## Vibrio parahaemolyticus rpiA, Ribose-5-phosphate isomerase A

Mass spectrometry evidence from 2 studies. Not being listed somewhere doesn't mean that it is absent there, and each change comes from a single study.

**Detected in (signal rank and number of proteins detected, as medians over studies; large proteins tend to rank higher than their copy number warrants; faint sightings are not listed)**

cultured cells	rank 190 of 2200 (1 study)
biofilm	rank 360 of 1600 (1 study)

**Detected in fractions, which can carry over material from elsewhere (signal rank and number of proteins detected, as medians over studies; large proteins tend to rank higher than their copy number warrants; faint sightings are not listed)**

cultured cells, culture medium	rank 170 of 790 (1 study)